== Small molecules in a culture extract of a soil Pseudomonas baetica isolate ==

This Pseudomonas baetica strain came from Wisconsin soil. It was grown in a small liquid culture, extracted into methanol by solid-phase extraction and analysed by LC-MS/MS. Library matching of fragment spectra was used to name compounds.

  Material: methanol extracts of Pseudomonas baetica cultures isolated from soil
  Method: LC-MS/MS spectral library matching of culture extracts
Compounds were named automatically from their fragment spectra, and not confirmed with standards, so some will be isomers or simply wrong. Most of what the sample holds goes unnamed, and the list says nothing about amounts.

Cyclo(Trp-Pro); cyclo(Tyr-Pro); Lumichrome; N-Acetylphenylalanine.

Two proline-containing diketopiperazines, cyclo(Trp-Pro) and cyclo(Tyr-Pro), were matched; such cyclic dipeptides are widespread bacterial products. N-acetylphenylalanine is an acetylated amino acid that may come from the cells or the broth.